# CDK2, Protein kinase domain-containing protein, Cavia porcellus [A0A286XH18]

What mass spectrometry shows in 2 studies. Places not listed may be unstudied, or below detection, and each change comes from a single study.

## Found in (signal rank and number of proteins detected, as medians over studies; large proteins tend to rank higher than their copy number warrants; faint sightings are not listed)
choroid | #1300 of 6700 (1 study)
sclera | #3000 of 6100 (1 study)

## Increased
left ventricle free wall of guinea pig hearts | aortic constriction plus isoproterenol heart failure vs sham control | 1.3× (n=4)